Pseudomonas aeruginosa rnr – Ribonuclease R

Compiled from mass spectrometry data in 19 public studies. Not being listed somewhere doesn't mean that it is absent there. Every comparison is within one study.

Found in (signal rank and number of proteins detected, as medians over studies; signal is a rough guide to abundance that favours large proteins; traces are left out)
• cultured cells (Pseudomonas aeruginosa with Pseudomonas phage phiKZ) | rank 390 of 3000 (2 studies, 240 to 540)
• cultured cells | rank 390 of 2800 (14 studies, middle half 300 to 650)
• pellicle biofilm | rank 650 of 1800 (1 study)
• intracellular in epithelial cells (Pseudomonas aeruginosa with Homo sapiens) | rank 1300 of 4200 (1 study)
• cultured cells (Pseudomonas aeruginosa with Pseudomonas phage WCHPA-P1) | rank 1600 of 3400 (1 study)

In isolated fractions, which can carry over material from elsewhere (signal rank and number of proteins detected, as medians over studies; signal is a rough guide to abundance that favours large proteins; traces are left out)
• cultured cells, extracellular vesicles | rank 180 of 1500 (2 studies, 130 to 220)
• cultured cells, cell surface | rank 200 of 930 (1 study)